Rattus norvegicus Kifap3 – Kinesin-associated protein 3

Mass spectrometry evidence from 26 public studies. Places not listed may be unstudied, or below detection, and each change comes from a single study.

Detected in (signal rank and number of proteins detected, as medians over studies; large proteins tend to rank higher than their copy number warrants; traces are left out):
- spermatids; no. 570 of 4200 (1 study)
- spermatocytes; no. 630 of 4300 (1 study)
- urine; no. 530 of 1900 (1 study)
- spinal cord; no. 1900 of 6700 (2 studies, 1800 to 2100)
- medial amygdala; no. 1800 of 4500 (1 study)
- neurointermediate lobe of pituitary; no. 2300 of 7400 (2 studies, 2000 to 2600)
- cortical neurons; no. 1800 of 4700 (1 study)
- Sertoli cells; no. 2000 of 4400 (1 study)
- cerebral cortex; no. 2200 of 3900 (1 study)
- hippocampus; no. 2800 of 5200 (6 studies, 1700 to 3900)
- INS-1E cells; no. 3900 of 10000 (1 study)
- testis; no. 3000 of 5600 (1 study)
- cerebellar white matter; no. 2900 of 4900 (1 study)
- trigeminal ganglion; no. 3000 of 4800 (1 study)
- frontal cortex; no. 3400 of 5800 (2 studies, 3300 to 3500)
- cultured neuronal cells; no. 3500 of 6300 (1 study)
- cerebellum molecular layer; no. 3300 of 5100 (1 study)
- heart primordium; no. 4000 of 7200 (1 study)
- primitive heart tube; no. 4200 of 7100 (1 study)
- cardiomyocytes; no. 3700 of 5500 (1 study)
- NR8383 cells; no. 4100 of 6000 (1 study)

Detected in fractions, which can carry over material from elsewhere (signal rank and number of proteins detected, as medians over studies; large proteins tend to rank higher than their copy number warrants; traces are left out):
- INS-1E cells, cytoplasm; no. 1700 of 6800 (1 study)

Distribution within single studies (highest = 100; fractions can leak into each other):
- fractions of INS-1E cells: cytoplasm 100, whole 27, nucleus 6, membranes 4

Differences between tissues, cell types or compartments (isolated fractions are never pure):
- Rattus norvegicus INS-1E cells | cytoplasm vs total lysate | 2.9x higher (n=3)
- Rattus norvegicus INS-1E cells | membrane fraction vs total lysate | 7.4x lower (n=3)
- Rattus norvegicus INS-1E cells | nucleus vs total lysate | 4.6x lower (n=3)

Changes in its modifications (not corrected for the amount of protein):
- S58 phosphorylation (D3ZWA5): differentiated rat L6 myotubes | hyperosmotic stress vs untreated | 2.3x higher (n=3)